Rsrc1 – Serine/Arginine-related protein 53, Rattus norvegicus

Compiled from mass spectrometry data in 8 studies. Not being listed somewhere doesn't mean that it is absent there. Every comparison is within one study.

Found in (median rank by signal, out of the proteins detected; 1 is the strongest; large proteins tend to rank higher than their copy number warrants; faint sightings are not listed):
R28 cells | rank 1800 of 4200 (1 study)
INS-1 832/13 cells | rank 1900 of 3200 (1 study)
neurointermediate lobe of pituitary | rank 3800 of 7000 (1 study)
heart primordium | rank 4200 of 7200 (1 study)
INS-1E cells | rank 5300 of 10000 (1 study)
primitive heart tube | rank 4500 of 7100 (1 study)

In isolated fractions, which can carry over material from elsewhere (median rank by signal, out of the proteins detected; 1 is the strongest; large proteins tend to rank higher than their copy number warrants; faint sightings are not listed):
INS-1E cells, nucleus | rank 840 of 9300 (1 study)

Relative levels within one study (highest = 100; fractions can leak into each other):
fractions of INS-1E cells: nucleus 100, whole 4, membranes 1

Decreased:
thapsigargin 200 nM (16 h) vs untreated, in rat INS-1E insulinoma cells: 1.4x (n=2)
morphine (10 mg/kg daily, 10 days) vs saline control, in liver microsomal fraction of adult male Wistar rats: 2.7x (n=3)

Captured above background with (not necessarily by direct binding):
TTBK2 pull-down vs GFP control, in streptavidin pull-downs of biotinylated proteins from cultured rat cortical neurons expressing BioID2 fusions: 2.4x (n=3)

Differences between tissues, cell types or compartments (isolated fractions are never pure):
membrane fraction vs total lysate, in Rattus norvegicus INS-1E cells: 3.3x lower (n=3)
nucleus vs total lysate, in Rattus norvegicus INS-1E cells: 23x higher (n=3)